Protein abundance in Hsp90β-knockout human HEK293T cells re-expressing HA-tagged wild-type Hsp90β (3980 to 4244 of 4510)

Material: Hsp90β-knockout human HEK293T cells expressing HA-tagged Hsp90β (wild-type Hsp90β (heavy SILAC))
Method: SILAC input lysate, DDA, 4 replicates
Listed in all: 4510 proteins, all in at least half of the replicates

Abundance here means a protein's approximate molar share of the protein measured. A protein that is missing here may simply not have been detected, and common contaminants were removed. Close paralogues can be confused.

rank	symbol	protein name	share (ppm)	detected in
3980	QSER1	Glutamine and serine-rich protein 1	1.7	4/4
3981	ANKRD20A12P/ANKRD20A3P/ANKRD20A1/…	Putative ankyrin repeat domain-containing protein 20A12 pseudogene	1.7	2/4
3982	SLC4A7	Sodium bicarbonate cotransporter 3	1.7	4/4
3983	EIF2D	Eukaryotic translation initiation factor 2D	1.7	4/4
3984	ERCC4	DNA repair endonuclease XPF	1.7	4/4
3985	PRKCA	Protein kinase C alpha type	1.7	4/4
3986	ITGAV	Integrin alpha-V	1.7	4/4
3987	CHD1L	Chromodomain-helicase-DNA-binding protein 1-like	1.7	4/4
3988	HLCS	Biotin--protein ligase	1.6	4/4
3989	NCEH1	Neutral cholesterol ester hydrolase 1	1.6	4/4
3990	TCF12	Transcription factor 12	1.6	4/4
3991	GMEB2	Glucocorticoid modulatory element-binding protein 2	1.6	4/4
3992	BOD1L1	Biorientation of chromosomes in cell division protein 1-like 1	1.6	4/4
3993	SLC26A2	Sulfate transporter	1.6	4/4
3994	SMAD9/SMAD3/SMAD2	Mothers against decapentaplegic homolog 9	1.6	4/4
3995	KIF23	Kinesin-like protein KIF23	1.6	4/4
3996	NEU1	Sialidase-1	1.6	4/4
3997	FHIT	Bis(5'-adenosyl)-triphosphatase	1.6	4/4
3998	TMOD1	Tropomodulin-1	1.6	4/4
3999	UNK	RING finger protein unkempt homolog	1.6	4/4
4000	MAPK7	Mitogen-activated protein kinase 7	1.6	4/4
4001	CHDH	Choline dehydrogenase, mitochondrial	1.6	4/4
4002	DHX40	Probable ATP-dependent RNA helicase DHX40	1.6	4/4
4003	HEATR5B	HEAT repeat-containing protein 5B	1.6	4/4
4004	MAPK8	Mitogen-activated protein kinase 8	1.6	4/4
4005	OPTN	Optineurin	1.6	4/4
4006	CDC7	Cell division cycle 7-related protein kinase	1.6	4/4
4007	DOCK7	Dedicator of cytokinesis protein 7	1.6	4/4
4008	HAUS2	HAUS augmin-like complex subunit 2	1.6	4/4
4009	BTN2A1	Butyrophilin subfamily 2 member A1	1.6	3/4
4010	PPAN	Suppressor of SWI4 1 homolog	1.6	3/4
4011	UPF2	Regulator of nonsense transcripts 2	1.6	4/4
4012	RASAL2	Ras GTPase-activating protein nGAP	1.6	4/4
4013	TCTN3	Tectonic-3	1.5	4/4
4014	MCAM	Cell surface glycoprotein MUC18	1.5	4/4
4015	CTNNAL1	Alpha-catulin	1.5	4/4
4016	GPSM1	G-protein-signaling modulator 1	1.5	4/4
4017	NR3C1	Glucocorticoid receptor	1.5	4/4
4018	GMDS	GDP-mannose 4,6 dehydratase	1.5	3/4
4019	ZC3H18	Zinc finger CCCH domain-containing protein 18	1.5	4/4
4020	ARHGAP35	Rho GTPase-activating protein 35	1.5	3/4
4021	TSC2	Tuberin	1.5	4/4
4022	UNC93B1	Protein unc-93 homolog B1	1.5	4/4
4023	CPS1	Carbamoyl-phosphate synthase [ammonia], mitochondrial	1.5	4/4
4024	WDR13	WD repeat-containing protein 13	1.5	4/4
4025	IVNS1ABP	Influenza virus NS1A-binding protein	1.5	4/4
4026	NEDD4L	E3 ubiquitin-protein ligase NEDD4-like	1.5	4/4
4027	RPS6KA5	Ribosomal protein S6 kinase alpha-5	1.5	4/4
4028	INPP4A	Inositol polyphosphate-4-phosphatase type I A	1.5	4/4
4029	POLR1B	DNA-directed RNA polymerase I subunit RPA2	1.5	4/4
4030	PRPF6	Pre-mRNA-processing factor 6	1.5	4/4
4031	MAP4K5	Mitogen-activated protein kinase kinase kinase kinase 5	1.5	4/4
4032	RASA1	Ras GTPase-activating protein 1	1.5	4/4
4033	INCENP	Inner centromere protein	1.5	3/4
4034	ANXA3	Annexin A3	1.5	4/4
4035	FEZ2	Fasciculation and elongation protein zeta-2	1.5	4/4
4036	MAN1B1	Endoplasmic reticulum mannosyl-oligosaccharide 1,2-alpha-mannosidase	1.5	4/4
4037	SHCBP1	SHC SH2 domain-binding protein 1	1.5	4/4
4038	FCHO2	F-BAR domain only protein 2	1.5	4/4
4039	GPATCH4	G patch domain-containing protein 4	1.4	4/4
4040	ARHGAP18	Rho GTPase-activating protein 18	1.4	4/4
4041	USP30	Ubiquitin carboxyl-terminal hydrolase 30	1.4	4/4
4042	WDR37	WD repeat-containing protein 37	1.4	4/4
4043	NEDD1	Protein NEDD1	1.4	4/4
4044	TOX4/TOX/TOX3	TOX high mobility group box family member 4	1.4	4/4
4045	CAMSAP2	Calmodulin-regulated spectrin-associated protein 2	1.4	4/4
4046	FARS2	Phenylalanine--tRNA ligase, mitochondrial	1.4	4/4
4047	MIGA1	Mitoguardin 1	1.4	4/4
4048	ALKBH8	tRNA (carboxymethyluridine(34)-5-O)-methyltransferase ALKBH8	1.4	4/4
4049	HSPA12A	Heat shock 70 kDa protein 12A	1.4	4/4
4050	TBC1D1	TBC1 domain family member 1	1.4	4/4
4051	PPP3CB	Serine/threonine-protein phosphatase 2B catalytic subunit beta isoform	1.4	4/4
4052	SCFD2	Sec1 family domain-containing protein 2	1.4	4/4
4053	DUS2	tRNA-dihydrouridine(20) synthase [NAD(P)+]-like	1.4	4/4
4054	ABI2	Abl interactor 2	1.4	2/4
4055	RUFY3	Protein RUFY3	1.4	4/4
4056	KIFC1	Kinesin-like protein KIFC1	1.4	4/4
4057	RIOK2	Serine/threonine-protein kinase RIO2	1.4	4/4
4058	ANAPC4	Anaphase-promoting complex subunit 4	1.4	4/4
4059	GSTM4/GSTM1	Glutathione S-transferase Mu 4	1.4	4/4
4060	C1orf198	Uncharacterized protein C1orf198	1.4	4/4
4061	TAF1C	TATA box-binding protein-associated factor RNA polymerase I subunit C	1.4	3/4
4062	ACTR5	Actin-related protein 5	1.4	4/4
4063	LARP1B	La-related protein 1B	1.3	4/4
4064	DPH6	Diphthine--ammonia ligase	1.3	3/4
4065	KLC3	Kinesin light chain 3	1.3	4/4
4066	SLMAP	Sarcolemmal membrane-associated protein	1.3	4/4
4067	CCDC25	Coiled-coil domain-containing protein 25	1.3	4/4
4068	ERBIN	Erbin	1.3	4/4
4069	ECT2	Protein ECT2	1.3	4/4
4070	STAM2	Signal transducing adapter molecule 2	1.3	4/4
4071	CCDC88A	Girdin	1.3	4/4
4072	FBXL18	F-box/LRR-repeat protein 18	1.3	4/4
4073	ARMC9	LisH domain-containing protein ARMC9	1.3	4/4
4074	PRKD3	Serine/threonine-protein kinase D3	1.3	4/4
4075	CHMP7	Charged multivesicular body protein 7	1.3	4/4
4076	FANCD2	Fanconi anemia group D2 protein	1.3	4/4
4077	CEP97	Centrosomal protein of 97 kDa	1.3	4/4
4078	FBRS	Probable fibrosin-1	1.3	3/4
4079	ABHD6	Monoacylglycerol lipase ABHD6	1.3	3/4
4080	GHDC	GH3 domain-containing protein	1.3	4/4
4081	ZYG11B	Protein zyg-11 homolog B	1.3	4/4
4082	FNBP4	Formin-binding protein 4	1.3	4/4
4083	GALNS	N-acetylgalactosamine-6-sulfatase	1.3	4/4
4084	URGCP	Up-regulator of cell proliferation	1.3	4/4
4085	TRMT11	tRNA (guanine(10)-N(2))-methyltransferase TRMT11	1.3	4/4
4086	SLC20A1	Sodium-dependent phosphate transporter 1	1.3	4/4
4087	ZFYVE19	Abscission/NoCut checkpoint regulator	1.3	4/4
4088	PTPRD	Receptor-type tyrosine-protein phosphatase delta	1.3	4/4
4089	HAUS3	HAUS augmin-like complex subunit 3	1.2	4/4
4090	ELMO2	Engulfment and cell motility protein 2	1.2	4/4
4091	AHCYL2	Adenosylhomocysteinase 3	1.2	4/4
4092	MVK	Mevalonate kinase	1.2	4/4
4093	CNOT10	CCR4-NOT transcription complex subunit 10	1.2	4/4
4094	CNOT7	CCR4-NOT transcription complex subunit 7	1.2	4/4
4095	POLR1F	DNA-directed RNA polymerase I subunit RPA43	1.2	4/4
4096	RASSF2	Ras association domain-containing protein 2	1.2	4/4
4097	CPE	Carboxypeptidase E	1.2	4/4
4098	C17orf75	Protein Njmu-R1	1.2	4/4
4099	ZFYVE26	Zinc finger FYVE domain-containing protein 26	1.2	4/4
4100	PHYH	Phytanoyl-CoA dioxygenase, peroxisomal	1.2	4/4
4101	FAM234A	Protein FAM234A	1.2	2/4
4102	SSH3	Protein phosphatase Slingshot homolog 3	1.2	4/4
4103	SMYD2	N-lysine methyltransferase SMYD2	1.2	3/4
4104	NUP188	Nucleoporin NUP188	1.2	4/4
4105	TLK2	Serine/threonine-protein kinase tousled-like 2	1.2	4/4
4106	ZHX3	Zinc fingers and homeoboxes protein 3	1.2	4/4
4107	CEP85	Centrosomal protein of 85 kDa	1.2	4/4
4108	TONSL	Tonsoku-like protein	1.2	4/4
4109	PIP5K1A	Phosphatidylinositol 4-phosphate 5-kinase type-1 alpha	1.2	4/4
4110	ARL6	ADP-ribosylation factor-like protein 6	1.2	4/4
4111	CDC37L1	Hsp90 co-chaperone Cdc37-like 1	1.2	3/4
4112	WTAP	Pre-mRNA-splicing regulator WTAP	1.2	4/4
4113	KDM5C	Lysine-specific demethylase 5C	1.2	4/4
4114	SCAF8	SR-related and CTD-associated factor 8	1.2	4/4
4115	KIF13B	Kinesin-like protein KIF13B	1.2	4/4
4116	MED25	Mediator of RNA polymerase II transcription subunit 25	1.2	4/4
4117	RAB11FIP5	Rab11 family-interacting protein 5	1.2	4/4
4118	STIM2	Stromal interaction molecule 2	1.2	3/4
4119	GXYLT1	Glucoside xylosyltransferase 1	1.2	4/4
4120	CLCN3	H(+)/Cl(-) exchange transporter 3	1.2	4/4
4121	XRN1	5'-3' exoribonuclease 1	1.1	4/4
4122	ENDOG	Endonuclease G, mitochondrial	1.1	4/4
4123	ATP13A1	Endoplasmic reticulum transmembrane helix translocase	1.1	4/4
4124	GTF3C4	General transcription factor 3C polypeptide 4	1.1	4/4
4125	MED19	Mediator of RNA polymerase II transcription subunit 19	1.1	2/4
4126	FHOD1	FH1/FH2 domain-containing protein 1	1.1	4/4
4127	POGLUT1	Protein O-glucosyltransferase 1	1.1	3/4
4128	SLC27A2	Long-chain fatty acid transport protein 2	1.1	3/4
4129	NDFIP2	NEDD4 family-interacting protein 2	1.1	3/4
4130	TLE1	Transducin-like enhancer protein 1	1.1	4/4
4131	RRM2B	Ribonucleoside-diphosphate reductase subunit M2 B	1.1	4/4
4132	POLR2A	DNA-directed RNA polymerase II subunit RPB1	1.1	4/4
4133	ZNF330	Zinc finger protein 330	1.1	3/4
4134	COL6A1	Collagen alpha-1(VI) chain	1.1	4/4
4135	ANO10	Anoctamin-10	1.1	4/4
4136	CYB5R4	Cytochrome b5 reductase 4	1.1	4/4
4137	DOCK11	Dedicator of cytokinesis protein 11	1.1	4/4
4138	MARCHF5	E3 ubiquitin-protein ligase MARCHF5	1.1	4/4
4139	PGS1	CDP-diacylglycerol--glycerol-3-phosphate 3-phosphatidyltransferase, mitochondrial	1.1	3/4
4140	DDX28	Probable ATP-dependent RNA helicase DDX28	1.1	4/4
4141	ORC3	Origin recognition complex subunit 3	1.1	4/4
4142	FBXW11/BTRC	F-box/WD repeat-containing protein 11	1.1	4/4
4143	OSBPL6	Oxysterol-binding protein-related protein 6	1.1	4/4
4144	DNAJC21	DnaJ homolog subfamily C member 21	1.1	3/4
4145	BRF1	Transcription factor IIIB 90 kDa subunit	1.1	4/4
4146	FBXO30	F-box only protein 30	1.1	4/4
4147	NBN	Nibrin	1.1	4/4
4148	LNPEP	Leucyl-cystinyl aminopeptidase	1	4/4
4149	CYP20A1	Cytochrome P450 20A1	1	3/4
4150	HECTD4	Probable E3 ubiquitin-protein ligase HECTD4	1	4/4
4151	COG6	Conserved oligomeric Golgi complex subunit 6	1	4/4
4152	AKAP11	A-kinase anchor protein 11	1	4/4
4153	WDR36	WD repeat-containing protein 36	1	4/4
4154	GUF1	Translation factor GUF1, mitochondrial	1	4/4
4155	TRNAU1AP	tRNA selenocysteine 1-associated protein 1	1	3/4
4156	VPS18	Vacuolar protein sorting-associated protein 18 homolog	1	4/4
4157	LPCAT2	Lysophosphatidylcholine acyltransferase 2	1	4/4
4158	NUP160	Nuclear pore complex protein Nup160	1	4/4
4159	NAGLU	Alpha-N-acetylglucosaminidase	1	4/4
4160	DENND4C	DENN domain-containing protein 4C	1	4/4
4161	NUP98	Nuclear pore complex protein Nup98-Nup96	1	4/4
4162	IKBKB	Inhibitor of nuclear factor kappa-B kinase subunit beta	1	4/4
4163	SMG1	Serine/threonine-protein kinase SMG1	1	4/4
4164	YAF2	YY1-associated factor 2	1	4/4
4165	ZNF469	Zinc finger protein 469	0.99	4/4
4166	CPPED1	Serine/threonine-protein phosphatase CPPED1	0.98	4/4
4167	NFXL1	NF-X1-type zinc finger protein NFXL1	0.98	4/4
4168	SSX2IP	Afadin- and alpha-actinin-binding protein	0.97	4/4
4169	THOC2	THO complex subunit 2	0.96	4/4
4170	PDIA5	Protein disulfide-isomerase A5	0.96	4/4
4171	HIF1AN	Hypoxia-inducible factor 1-alpha inhibitor	0.96	4/4
4172	LSR	Lipolysis-stimulated lipoprotein receptor	0.96	3/4
4173	SLC12A6	Solute carrier family 12 member 6	0.95	4/4
4174	EHHADH	Peroxisomal bifunctional enzyme	0.94	4/4
4175	CPSF1	Cleavage and polyadenylation specificity factor subunit 1	0.94	4/4
4176	BMS1	Ribosome biogenesis protein BMS1 homolog	0.93	4/4
4177	DIP2B	Disco-interacting protein 2 homolog B	0.93	4/4
4178	DYNC2H1	Cytoplasmic dynein 2 heavy chain 1	0.92	4/4
4179	CAAP1	Caspase activity and apoptosis inhibitor 1	0.92	2/4
4180	SENP3	Sentrin-specific protease 3	0.91	2/4
4181	SPTBN2	Spectrin beta chain, non-erythrocytic 2	0.91	4/4
4182	PI4KA	Phosphatidylinositol 4-kinase alpha	0.91	4/4
4183	FUT8	Alpha-(1,6)-fucosyltransferase	0.91	4/4
4184	RNGTT	mRNA-capping enzyme	0.9	4/4
4185	TRIM32	E3 ubiquitin-protein ligase TRIM32	0.9	4/4
4186	CHCHD5	Coiled-coil-helix-coiled-coil-helix domain-containing protein 5	0.9	3/4
4187	VPS36	Vacuolar protein-sorting-associated protein 36	0.9	3/4
4188	DEK	Protein DEK	0.89	2/4
4189	MALT1	Mucosa-associated lymphoid tissue lymphoma translocation protein 1	0.89	4/4
4190	FIBP	Acidic fibroblast growth factor intracellular-binding protein	0.89	4/4
4191	RAB3B	Ras-related protein Rab-3B	0.89	2/4
4192	TFB1M	Dimethyladenosine transferase 1, mitochondrial	0.89	4/4
4193	GTF2A1L/STON1	TFIIA-alpha and beta-like factor	0.89	4/4
4194	TRPT1	tRNA 2'-phosphotransferase 1	0.88	4/4
4195	DIAPH2	Protein diaphanous homolog 2	0.88	4/4
4196	NF1	Neurofibromin	0.88	4/4
4197	DMD	Dystrophin	0.88	4/4
4198	VPS41	Vacuolar protein sorting-associated protein 41 homolog	0.87	4/4
4199	UCKL1	Uridine-cytidine kinase-like 1	0.87	4/4
4200	ZNF574	Zinc finger protein 574	0.86	4/4
4201	HERC4	Probable E3 ubiquitin-protein ligase HERC4	0.85	4/4
4202	IREB2	Iron-responsive element-binding protein 2	0.85	4/4
4203	OTUD7B	OTU domain-containing protein 7B	0.84	4/4
4204	KRI1	Protein KRI1 homolog	0.84	4/4
4205	LMOD1	Leiomodin-1	0.84	4/4
4206	HECTD3	E3 ubiquitin-protein ligase HECTD3	0.84	3/4
4207	AKAP13	A-kinase anchor protein 13	0.83	4/4
4208	EOGT	EGF domain-specific O-linked N-acetylglucosamine transferase	0.83	4/4
4209	NADSYN1	Glutamine-dependent NAD(+) synthetase	0.83	3/4
4210	GNB1L	Guanine nucleotide-binding protein subunit beta-like protein 1	0.83	4/4
4211	CCDC85C	Coiled-coil domain-containing protein 85C	0.82	4/4
4212	INTS5	Integrator complex subunit 5	0.81	4/4
4213	RBM17	Splicing factor 45	0.81	4/4
4214	TAX1BP1	Tax1-binding protein 1	0.81	4/4
4215	IQGAP3	Ras GTPase-activating-like protein IQGAP3	0.8	4/4
4216	DAG1	Dystroglycan 1	0.79	4/4
4217	ANKRD13A	Ankyrin repeat domain-containing protein 13A	0.79	4/4
4218	ABL2	Tyrosine-protein kinase ABL2	0.79	4/4
4219	NBAS	NBAS subunit of NRZ tethering complex	0.79	4/4
4220	GPR89B/GPR89A	Golgi pH regulator B	0.79	4/4
4221	SHC1	SHC-transforming protein 1	0.79	4/4
4222	TANC1	Protein TANC1	0.79	4/4
4223	MTRR	Methionine synthase reductase	0.78	4/4
4224	HEATR5A	HEAT repeat-containing protein 5A	0.78	4/4
4225	WDR47	WD repeat-containing protein 47	0.78	4/4
4226	THNSL1	Threonine synthase-like 1	0.78	4/4
4227	MTFR2	Mitochondrial fission regulator 2	0.77	4/4
4228	SLC12A9	Solute carrier family 12 member 9	0.77	4/4
4229	NDFIP1	NEDD4 family-interacting protein 1	0.77	4/4
4230	CDK5RAP1	Mitochondrial tRNA methylthiotransferase CDK5RAP1	0.76	4/4
4231	FYCO1	FYVE and coiled-coil domain-containing protein 1	0.76	4/4
4232	RBM23	Probable RNA-binding protein 23	0.76	4/4
4233	GGCX	Vitamin K-dependent gamma-carboxylase	0.76	4/4
4234	PODXL	Podocalyxin	0.76	4/4
4235	PARG	Poly(ADP-ribose) glycohydrolase	0.76	4/4
4236	MYO1D	Unconventional myosin-Id	0.76	4/4
4237	ATP7A	Copper-transporting ATPase 1	0.76	4/4
4238	NXF1	Nuclear RNA export factor 1	0.75	4/4
4239	ZNF24	Zinc finger protein 24	0.75	4/4
4240	KCTD15	BTB/POZ domain-containing protein KCTD15	0.75	4/4
4241	KIF5C/KIF5A	Kinesin heavy chain isoform 5C	0.75	4/4
4242	PIK3R1	Phosphatidylinositol 3-kinase regulatory subunit alpha	0.74	4/4
4243	FRYL	Protein furry homolog-like	0.74	4/4
4244	ARNT	Aryl hydrocarbon receptor nuclear translocator	0.73	4/4